Title: ATP2B1 – Calcium-transporting ATPase in Felis catus

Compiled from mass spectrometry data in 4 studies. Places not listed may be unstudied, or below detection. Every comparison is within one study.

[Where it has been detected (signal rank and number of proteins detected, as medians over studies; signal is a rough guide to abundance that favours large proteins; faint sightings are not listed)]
renal cortex; rank 1000 of 2600 (1 study)
brain; rank 790 of 1300 (1 study)
skeletal muscle; rank 1100 of 2100 (1 study)
renal medulla; rank 1300 of 2400 (1 study)
oocytes; rank 1900 of 3200 (1 study)